Large ribosomal subunit protein uL1 (RPL10A), Bos taurus [Q5E9E6]

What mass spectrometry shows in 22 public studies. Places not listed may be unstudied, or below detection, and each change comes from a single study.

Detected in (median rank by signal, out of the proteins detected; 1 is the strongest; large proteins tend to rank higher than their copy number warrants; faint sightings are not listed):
- endometrial epithelial cells — no. 170 of 1700 (1 study)
- blastocyst — no. 200 of 2200 (2 studies, 180 to 230)
- granulosa cells — no. 300 of 4100 (1 study)
- anterior pituitary — no. 360 of 3800 (1 study)
- MDBK cells (Bos taurus with Caprine alphaherpesvirus 1) — no. 340 of 3100 (1 study)
- MDBK cells — no. 350 of 3100 (1 study)
- submandibular gland — no. 410 of 3100 (1 study)
- testis — no. 660 of 4400 (1 study)
- rumen epithelium — no. 560 of 3000 (1 study)
- liver — no. 400 of 720 (1 study)
- kidney — no. 1100 of 5200 (1 study)
- corpus luteum — no. 690 of 1700 (1 study)
- oocytes — no. 530 of 840 (1 study)
- cumulus cells — no. 890 of 2100 (1 study)
- 8-12 cell embryo — no. 860 of 1600 (1 study)
- arcuate nucleus — no. 1400 of 4300 (1 study)
- 4-6 cell embryo — no. 920 of 1600 (1 study)
- sperm — no. 1500 of 2500 (1 study)

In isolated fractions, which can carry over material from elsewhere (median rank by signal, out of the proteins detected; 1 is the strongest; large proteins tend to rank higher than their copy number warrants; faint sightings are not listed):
- uterine fluid, extracellular vesicles — no. 140 of 1600 (2 studies, 92 to 190)
- heart, mitochondria — no. 610 of 3500 (1 study)

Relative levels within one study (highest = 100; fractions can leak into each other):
- blastocyst 100, 8-12 cell embryo 21, 4-6 cell embryo 19

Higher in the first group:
- pools of 4 in vivo-developed embryos from Holstein donor cows; blastocyst vs 8-12 cell stage: 5.8x (n=4)

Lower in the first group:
- corpus luteum of German Fleckvieh dairy cows; estrous cycle day 8-12 vs day 5-7: 2x (n=8)
- primary bovine myoblast lines derived from skeletal muscle and expanded in culture; conventional differentiation medium vs undifferentiated myoblasts in myoblast medium: 1.9x (n=2)

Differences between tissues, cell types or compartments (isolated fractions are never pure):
- insoluble fraction of lens cortex fiber cells from bovine lenses; outer cortex region 1 vs outer cortex region 2: 3x higher (n=4)
- insoluble fraction of lens cortex fiber cells from bovine lenses; outer cortex region 2 vs inner cortex: 4.9x higher (n=4)